Title: Protein content of blood plasma from people with pancreatic ductal adenocarcinoma receiving neoadjuvant chemotherapy

Blood plasma was collected from patients with pancreatic ductal adenocarcinoma who were given chemotherapy before surgery (neoadjuvant treatment). Small volumes of plasma were digested directly, without removing the most abundant proteins, and analysed by data-independent acquisition mass spectrometry. Peptides were identified against spectral libraries built from public plasma datasets, in some cases combined with the study's own data-dependent runs. Patients were not separated by their response to treatment in this overview.

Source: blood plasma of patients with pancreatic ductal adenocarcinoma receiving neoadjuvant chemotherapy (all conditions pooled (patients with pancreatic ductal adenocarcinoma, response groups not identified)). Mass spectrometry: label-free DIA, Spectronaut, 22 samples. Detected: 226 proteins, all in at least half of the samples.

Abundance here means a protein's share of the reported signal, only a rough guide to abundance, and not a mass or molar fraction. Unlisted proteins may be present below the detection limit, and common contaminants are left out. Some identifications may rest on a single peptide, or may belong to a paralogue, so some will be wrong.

Rank	Gene	Accession	Description	Share (%)	Found in
1	ALB	P02768	Albumin	50	22/22
2	IGHG1	P01857	Immunoglobulin heavy constant gamma 1	8.9	22/22
3	FGB	P02675	Fibrinogen beta chain	3.8	22/22
4	SERPINA1	P01009	Alpha-1-antitrypsin	2.8	22/22
5	APOA1	P02647	Apolipoprotein A-I	2.4	22/22
6	FGA	P02671	Fibrinogen alpha chain	2.4	22/22
7	IGHA2	P01877	Immunoglobulin heavy constant alpha 2	2.2	22/22
8	HP	P00738	Haptoglobin	1.9	22/22
9	IGHA1	P01876	Immunoglobulin heavy constant alpha 1	1.6	22/22
10	FGG	P02679	Fibrinogen gamma chain	1.3	22/22
11	C3	P01024	Complement C3	1.2	22/22
12	TF	P02787	Serotransferrin	1.1	22/22
13	IGKV3-15	P01624	Immunoglobulin kappa variable 3-15	1.1	22/22
14	IGHM	P01871	Immunoglobulin heavy constant mu	0.96	22/22
15	IGKV3D-11/IGKV3-11	A0A0A0MRZ8	Immunoglobulin kappa variable 3D-11	0.84	22/22
16	IGHG2	P01859	Immunoglobulin heavy constant gamma 2	0.84	22/22
17	TTR	P02766	Transthyretin	0.76	22/22
18	A2M	P01023	Alpha-2-macroglobulin	0.66	22/22
19	APOA2	P02652	Apolipoprotein A-II	0.65	22/22
20	A1BG	P04217	Alpha-1B-glycoprotein	0.6	22/22
21	IGLL5	B9A064	Immunoglobulin lambda-like polypeptide 5	0.52	22/22
22	HPX	P02790	Hemopexin	0.52	22/22
23	GC	P02774	Vitamin D-binding protein	0.41	22/22
24	APOC3	P02656	Apolipoprotein C-III	0.39	22/22
25	IGKC	P01834	Immunoglobulin kappa constant	0.38	22/22
26	ORM1	P02763	Alpha-1-acid glycoprotein 1	0.37	22/22
27	APOC2	P02655	Apolipoprotein C-II	0.32	22/22
28	VTN	P04004	Vitronectin	0.32	22/22
29	IGKV3-20	P01619	Immunoglobulin kappa variable 3-20	0.32	22/22
30	HBB	P68871	Hemoglobin subunit beta	0.31	22/22
31	APOC1	P02654	Apolipoprotein C-I	0.27	22/22
32	IGHV3-72	A0A0B4J1Y9	Immunoglobulin heavy variable 3-72	0.26	22/22
33	SERPINA3	P01011	Alpha-1-antichymotrypsin	0.26	22/22
34	AHSG	P02765	Alpha-2-HS-glycoprotein	0.25	22/22
35	IGHV6-1	A0A0B4J1U7	Immunoglobulin heavy variable 6-1	0.24	22/22
36	C4A	P0C0L4	Complement C4-A	0.24	22/22
37	APOB	P04114	Apolipoprotein B-100	0.23	22/22
38	ITIH4	Q14624	Inter-alpha-trypsin inhibitor heavy chain H4	0.23	22/22
39	APOE	P02649	Apolipoprotein E	0.22	22/22
40	CFH	P08603	Complement factor H	0.22	22/22
41	FN1	P02751	Fibronectin	0.22	22/22
42	IGKV2-40/IGKV2D-40	A0A087WW87	Immunoglobulin kappa variable 2-40	0.21	22/22
43	IGKV3D-20	A0A0C4DH25	Immunoglobulin kappa variable 3D-20	0.2	22/22
44	SERPINC1	P01008	Antithrombin-III	0.19	22/22
45	HBA1	P69905	Hemoglobin subunit alpha	0.19	22/22
46	JCHAIN	P01591	Immunoglobulin J chain	0.19	22/22
47	KNG1	P01042	Kininogen-1	0.15	22/22
48	IGLC2/IGLC3	P0DOY2	Immunoglobulin lambda constant 2	0.14	21/22
49	SERPING1	P05155	Plasma protease C1 inhibitor	0.14	22/22
50	IGKV2D-24/IGKV2-24	A0A075B6R9	Probable non-functional immunoglobulin kappa variable 2D-24	0.14	22/22
51	IGHV3-7	P01780	Immunoglobulin heavy variable 3-7	0.14	22/22
52	IGKV1-5	P01602	Immunoglobulin kappa variable 1-5	0.14	21/22
53	PLG	P00747	Plasminogen	0.14	22/22
54	IGHV3-74	A0A0B4J1X5	Immunoglobulin heavy variable 3-74	0.13	22/22
55	IGHV2-70D	A0A0C4DH43	Immunoglobulin heavy variable 2-70D	0.12	20/22
56	APOA4	P06727	Apolipoprotein A-IV	0.12	22/22
57	IGLV3-9	A0A075B6K5	Immunoglobulin lambda variable 3-9	0.12	22/22
58	APOM	O95445	Apolipoprotein M	0.11	22/22
59	ITIH2	P19823	Inter-alpha-trypsin inhibitor heavy chain H2	0.11	22/22
60	IGLV1-47	P01700	Immunoglobulin lambda variable 1-47	0.11	22/22
61	C1QC	P02747	Complement C1q subcomponent subunit C	0.1	22/22
62	SAA4	P35542	Serum amyloid A-4 protein	0.1	22/22
63	IGLV8-61	A0A075B6I0	Immunoglobulin lambda variable 8-61	0.1	19/22
64	RBP4	P02753	Retinol-binding protein 4	0.1	22/22
65	APOH	P02749	Beta-2-glycoprotein 1	0.1	21/22
66	CP	P00450	Ceruloplasmin	0.099	22/22
67	IGLV4-60	A0A075B6I1	Immunoglobulin lambda variable 4-60	0.098	21/22
68	APOD	P05090	Apolipoprotein D	0.093	18/22
69	IGHG4	P01861	Immunoglobulin heavy constant gamma 4	0.089	22/22
70	ORM2	P19652	Alpha-1-acid glycoprotein 2	0.087	22/22
71	HPR	P00739	Haptoglobin-related protein	0.087	22/22
72	CFB	P00751	Complement factor B	0.079	22/22
73	F2	P00734	Prothrombin	0.079	22/22
74	CLU	P10909	Clusterin	0.077	22/22
75	ITIH1	P19827	Inter-alpha-trypsin inhibitor heavy chain H1	0.076	22/22
76	AMBP	P02760	Protein AMBP	0.076	22/22
77	SERPINA6	P08185	Corticosteroid-binding globulin	0.075	22/22
78	IGLV3-25	P01717	Immunoglobulin lambda variable 3-25	0.074	20/22
79	APCS	P02743	Serum amyloid P-component	0.074	22/22
80	C1QB	P02746	Complement C1q subcomponent subunit B	0.069	22/22
81	LRG1	P02750	Leucine-rich alpha-2-glycoprotein	0.067	22/22
82	C1QA	P02745	Complement C1q subcomponent subunit A	0.066	20/22
83	SERPIND1	P05546	Heparin cofactor 2	0.065	22/22
84	F12	P00748	Coagulation factor XII	0.061	22/22
85	IGKV4-1	P06312	Immunoglobulin kappa variable 4-1	0.061	21/22
86	IGKV1-39/IGKV1D-39	P01597	Immunoglobulin kappa variable 1-39	0.056	22/22
87	IGHV5-51	A0A0C4DH38	Immunoglobulin heavy variable 5-51	0.053	22/22
88	IGKV2-30	P06310	Immunoglobulin kappa variable 2-30	0.053	19/22
89	AZGP1	P25311	Zinc-alpha-2-glycoprotein	0.053	22/22
90	SERPINF2	P08697	Alpha-2-antiplasmin	0.05	22/22
91	APOL1	O14791	Apolipoprotein L1	0.048	22/22
92	C1S	P09871	Complement C1s subcomponent	0.047	22/22
93	CD5L	O43866	CD5 antigen-like	0.046	11/22
94	HRG	P04196	Histidine-rich glycoprotein	0.043	22/22
95	C4BPA	P04003	C4b-binding protein alpha chain	0.042	22/22
96	CFHR1	Q03591	Complement factor H-related protein 1	0.042	22/22
97	IGHG3	P01860	Immunoglobulin heavy constant gamma 3	0.042	22/22
98	C5	P01031	Complement C5	0.04	22/22
99	AFM	P43652	Afamin	0.04	22/22
100	PON1	P27169	Serum paraoxonase/arylesterase 1	0.038	22/22
101	IGHV4-61/IGHV4-39/IGHV4-59/…	A0A0C4DH41	Immunoglobulin heavy variable 4-61	0.037	22/22
102	GSN	P06396	Gelsolin	0.036	22/22
103	PROS1	P07225	Vitamin K-dependent protein S	0.036	22/22
104	PGLYRP2	Q96PD5	N-acetylmuramoyl-L-alanine amidase	0.035	22/22
105	C4B	P0C0L5	Complement C4-B	0.035	22/22
106	LUM	P51884	Lumican	0.029	22/22
107	IGKV3D-15	A0A087WSY6	Immunoglobulin kappa variable 3D-15	0.028	22/22
108	C9	P02748	Complement component C9	0.028	22/22
109	IGKV1-17	P01599	Immunoglobulin kappa variable 1-17	0.027	22/22
110	CFI	P05156	Complement factor I	0.026	22/22
111	KLKB1	P03952	Plasma kallikrein	0.025	22/22
112	IGHV4-30-2	A0A087WSY4	Immunoglobulin heavy variable 4-30-2	0.025	17/22
113	ACTB/ACTG1	P60709	Actin, cytoplasmic 1	0.024	22/22
114	YME1L1	Q96TA2	ATP-dependent zinc metalloprotease YME1L1	0.023	22/22
115	CPN2	P22792	Carboxypeptidase N subunit 2	0.022	22/22
116	SERPINA4	P29622	Kallistatin	0.022	22/22
117	PPBP	P02775	Platelet basic protein	0.022	22/22
118	AGT	P01019	Angiotensinogen	0.022	19/22
119	C8A	P07357	Complement component C8 alpha chain	0.021	22/22
120	IGHV3-23/IGHV3-30/IGHV3-30-5	P01764	Immunoglobulin heavy variable 3-23	0.021	22/22
121	MASP1	P48740	Mannan-binding lectin serine protease 1	0.018	19/22
122	ITIH3	Q06033	Inter-alpha-trypsin inhibitor heavy chain H3	0.018	22/22
123	SERPINF1	P36955	Pigment epithelium-derived factor	0.018	20/22
124	F10	P00742	Coagulation factor X	0.018	21/22
125	C1R	P00736	Complement C1r subcomponent	0.017	22/22
126	IGFALS	P35858	Insulin-like growth factor-binding protein complex acid labile subunit	0.017	18/22
127	IGKV1-16	P04430	Immunoglobulin kappa variable 1-16	0.016	18/22
128	IGFBP3	P17936	Insulin-like growth factor-binding protein 3	0.016	18/22
129	C7	P10643	Complement component C7	0.014	22/22
130	C2	P06681	Complement C2	0.014	22/22
131	C1RL	Q9NZP8	Complement C1r subcomponent-like protein	0.014	21/22
132	C8B	P07358	Complement component C8 beta chain	0.014	22/22
133	HBD	P02042	Hemoglobin subunit delta	0.013	20/22
134	IGKV1-8	A0A0C4DH67	Immunoglobulin kappa variable 1-8	0.013	22/22
135	CLEC3B	P05452	Tetranectin	0.013	20/22
136	IGHV1-18	A0A0C4DH31	Immunoglobulin heavy variable 1-18	0.013	22/22
137	IGLV2-18	A0A075B6J9	Immunoglobulin lambda variable 2-18	0.012	21/22
138	IGHV2-26	A0A0B4J1V2	Immunoglobulin heavy variable 2-26	0.012	14/22
139	GPLD1	P80108	Phosphatidylinositol-glycan-specific phospholipase D	0.012	22/22
140	C4BPB	P20851	C4b-binding protein beta chain	0.011	22/22
141	SERPINA7	P05543	Thyroxine-binding globulin	0.011	22/22
142	CPN1	P15169	Carboxypeptidase N catalytic chain	0.011	19/22
143	IGHV4-4	A0A075B6R2	Immunoglobulin heavy variable 4-4	0.01	17/22
144	IGHV4-28	A0A0C4DH34	Immunoglobulin heavy variable 4-28	0.01	22/22
145	FCN3	O75636	Ficolin-3	0.0098	21/22
146	ATRN	O75882	Attractin	0.0097	20/22
147	IGKV1D-33/IGKV1-33	P01593	Immunoglobulin kappa variable 1D-33	0.0096	18/22
148	CPB2	Q96IY4	Carboxypeptidase B2	0.0094	22/22
149	FBLN1	P23142	Fibulin-1	0.0093	21/22
150	APOC4	P55056	Apolipoprotein C-IV	0.0092	22/22
151	SELENOP	P49908	Selenoprotein P	0.009	18/22
152	PROC	P04070	Vitamin K-dependent protein C	0.009	22/22
153	SAA1	P0DJI8	Serum amyloid A-1 protein	0.0089	14/22
154	ECM1	Q16610	Extracellular matrix protein 1	0.0089	20/22
155	F13B	P05160	Coagulation factor XIII B chain	0.0086	21/22
156	IGHV1-69	P01742	Immunoglobulin heavy variable 1-69	0.0086	18/22
157	IGLV2-11	P01706	Immunoglobulin lambda variable 2-11	0.0084	22/22
158	IGLV4-69	A0A075B6H9	Immunoglobulin lambda variable 4-69	0.0084	19/22
159	PIGR	P01833	Polymeric immunoglobulin receptor	0.0082	13/22
160	IGLV3-10	A0A075B6K4	Immunoglobulin lambda variable 3-10	0.0078	20/22
161	IGKV6-21	A0A0C4DH24	Immunoglobulin kappa variable 6-21	0.0078	19/22
162	GPX3	P22352	Glutathione peroxidase 3	0.0077	22/22
163	SHBG	P04278	Sex hormone-binding globulin	0.0071	18/22
164	F13A1	P00488	Coagulation factor XIII A chain	0.007	22/22
165	IGLV3-21	P80748	Immunoglobulin lambda variable 3-21	0.007	13/22
166	PNPLA8	Q9NP80	Calcium-independent phospholipase A2-gamma	0.0069	20/22
167	C6	P13671	Complement component C6	0.0068	22/22
168	IGHD	P01880	Immunoglobulin heavy constant delta	0.0067	13/22
169	MASP2	O00187	Mannan-binding lectin serine protease 2	0.0067	20/22
170	LYZ	P61626	Lysozyme C	0.0066	14/22
171	F9	P00740	Coagulation factor IX	0.0065	22/22
172	BTD	P43251	Biotinidase	0.0062	22/22
173	CST3	P01034	Cystatin-C	0.0062	15/22
174	LPA	P08519	Apolipoprotein(a)	0.0058	12/22
175	IGKV6D-21/IGKV6D-41	A0A0A0MT36	Immunoglobulin kappa variable 6D-21	0.0057	22/22
176	IGHV3-15	A0A0B4J1V0	Immunoglobulin heavy variable 3-15	0.0057	21/22
177	VWF	P04275	von Willebrand factor	0.0057	17/22
178	LGALS3BP	Q08380	Galectin-3-binding protein	0.0053	17/22
179	APOF	Q13790	Apolipoprotein F	0.0052	22/22
180	PF4/PF4V1	P02776	Platelet factor 4	0.0051	16/22
181	CRP	P02741	C-reactive protein	0.0051	11/22
182	ITGA1	P56199	Integrin alpha-1	0.0049	14/22
183	HGFAC	Q04756	Hepatocyte growth factor activator serine protease	0.0047	18/22
184	CDH5	P33151	Cadherin-5	0.0046	20/22
185	TGFBI	Q15582	Transforming growth factor-beta-induced protein ig-h3	0.0046	22/22
186	C8G	P07360	Complement component C8 gamma chain	0.0043	16/22
187	IGHV3-49	A0A0A0MS15	Immunoglobulin heavy variable 3-49	0.0043	17/22
188	MST1	P26927	Hepatocyte growth factor-like protein	0.0041	22/22
189	HABP2	Q14520	Factor VII-activating protease	0.0041	22/22
190	CNDP1	Q96KN2	Beta-Ala-His dipeptidase	0.0041	22/22
191	SELL	P14151	L-selectin	0.004	18/22
192	CFD	P00746	Complement factor D	0.0039	22/22
193	LCAT	P04180	Phosphatidylcholine-sterol acyltransferase	0.0039	22/22
194	F5	P12259	Coagulation factor V	0.0038	22/22
195	PI16	Q6UXB8	Peptidase inhibitor 16	0.0037	17/22
196	ADIPOQ	Q15848	Adiponectin	0.0035	16/22
197	EFEMP1	Q12805	EGF-containing fibulin-like extracellular matrix protein 1	0.0034	18/22
198	PZP	P20742	Pregnancy zone protein	0.0034	14/22
199	QSOX1	O00391	Sulfhydryl oxidase 1	0.0033	20/22
200	SERPINA5	P05154	Plasma serine protease inhibitor	0.0033	22/22
201	IGKV1D-13/IGKV1-13	A0A0B4J2D9	Immunoglobulin kappa variable 1D-13	0.0033	14/22
202	IGHV1-3	A0A0C4DH29	Immunoglobulin heavy variable 1-3	0.003	17/22
203	UBB/UBC/RPS27A/…	P0CG47	Polyubiquitin-B	0.003	14/22
204	PLTP	P55058	Phospholipid transfer protein	0.0029	14/22
205	BCHE	P06276	Cholinesterase	0.0029	18/22
206	DHX9	Q08211	ATP-dependent RNA helicase A	0.0027	12/22
207	CA1	P00915	Carbonic anhydrase 1	0.0026	17/22
208	HSPA5	P11021	Endoplasmic reticulum chaperone BiP	0.0025	17/22
209	CARD9	Q9H257	Caspase recruitment domain-containing protein 9	0.0025	19/22
210	PRSS1/PRSS2/PRSS3P2	P07477	Serine protease 1	0.0024	13/22
211	MBL2	P11226	Mannose-binding protein C	0.0024	17/22
212	IGFBP2	P18065	Insulin-like growth factor-binding protein 2	0.0024	15/22
213	IGHV1-2	P23083	Immunoglobulin heavy variable 1-2	0.0022	11/22
214	MAN1A1	P33908	Mannosyl-oligosaccharide 1,2-alpha-mannosidase IA	0.002	15/22
215	B2M	P61769	Beta-2-microglobulin	0.0019	17/22
216	H4C1	P62805	Histone H4	0.0017	18/22
217	IGLC7	A0M8Q6	Immunoglobulin lambda constant 7	0.0015	13/22
218	THBS1	P07996	Thrombospondin-1	0.0014	11/22
219	HSPA6/HSPA7	P17066	Heat shock 70 kDa protein 6	0.0014	13/22
220	C16orf46	Q6P387	Uncharacterized protein C16orf46	0.0013	12/22
221	S100A9	P06702	Protein S100-A9	0.0013	11/22
222	CRTAC1	Q9NQ79	Cartilage acidic protein 1	0.0011	11/22
223	H2BC12/H2BC12L/H2BC5/…	O60814	Histone H2B type 1-K	0.00094	12/22
224	ANPEP	P15144	Aminopeptidase N	0.00093	12/22
225	CD14	P08571	Monocyte differentiation antigen CD14	0.00042	11/22
226	HSP90AA1	P07900	Heat shock protein HSP 90-alpha	0.00041	11/22

The list is led by the classical high-abundance plasma proteins: albumin, immunoglobulins, fibrinogen chains, alpha-1-antitrypsin, apolipoproteins, haptoglobin, transferrin and complement C3. Because the plasma was not depleted, these proteins dominate the signal and much of the low-abundance plasma proteome is not detected. Hemoglobin chains appear at low levels, which may reflect some red-cell lysis during collection. Values are each protein's share of the total measured signal, not absolute amounts.